== H16_B2250 – Glycosyl hydrolase, Cupriavidus necator [Q0JYZ2] ==

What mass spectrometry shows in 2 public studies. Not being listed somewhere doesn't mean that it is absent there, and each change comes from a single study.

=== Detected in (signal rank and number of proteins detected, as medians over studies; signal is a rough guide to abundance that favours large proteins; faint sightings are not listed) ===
  cultured cells	no. 810 of 3100 (2 studies, 360 to 1300)

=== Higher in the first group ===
  Cupriavidus necator H16 strain 2071 autotrophic cultures; 5% CO2 vs 0.05% CO2: 2.7-fold (n=3)

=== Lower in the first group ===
  Cupriavidus necator H16 cells from substrate-limited chemostats; dilution rate 0.25 per h vs 0.05 per h, both fructose-limited: 3.9-fold (n=4)